Title: SERPINB9 (Serpin B9), Macaca mulatta

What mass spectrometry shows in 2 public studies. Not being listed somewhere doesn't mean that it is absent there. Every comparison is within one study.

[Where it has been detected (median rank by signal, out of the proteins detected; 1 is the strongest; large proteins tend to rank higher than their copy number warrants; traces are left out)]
- spleen | #150 of 6400 (1 study)
- lung | #240 of 6200 (1 study)
- pituitary gland | #310 of 7200 (1 study)
- adrenal gland | #370 of 7100 (1 study)
- uterus | #360 of 4800 (1 study)
- thymus | #490 of 6800 (1 study)
- fallopian tube | #500 of 6400 (1 study)
- ovary | #480 of 4400 (1 study)
- thyroid gland | #540 of 5000 (1 study)
- heart | #520 of 3300 (1 study)
- cecum | #750 of 6500 (1 study)
- stomach | #790 of 6600 (1 study)
- carotid artery | #730 of 4500 (1 study)
- femoral artery | #810 of 3500 (1 study)
- duodenum | #1100 of 5900 (1 study)
- liver | #1000 of 4900 (1 study)
- ileocecum | #1100 of 5300 (1 study)
- kidney | #1200 of 5900 (1 study)
- aortic arch | #1100 of 4800 (1 study)
- skin of back | #1200 of 5300 (1 study)
- pancreas | #1200 of 5300 (1 study)
- hypothalamus | #1700 of 6100 (1 study)
- facial skin | #1500 of 3400 (1 study)
- femoral vein | #1500 of 3300 (1 study)
- superior temporal gyrus | #2200 of 6000 (1 study)
- hippocampus | #2300 of 5800 (1 study)
- supramarginal gyrus | #2500 of 6200 (1 study)
- frontal pole | #2700 of 6000 (1 study)

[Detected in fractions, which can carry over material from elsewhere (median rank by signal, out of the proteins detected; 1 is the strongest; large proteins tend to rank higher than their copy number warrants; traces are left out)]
- amniotic fluid, depleted of abundant proteins | #110 of 1300 (1 study)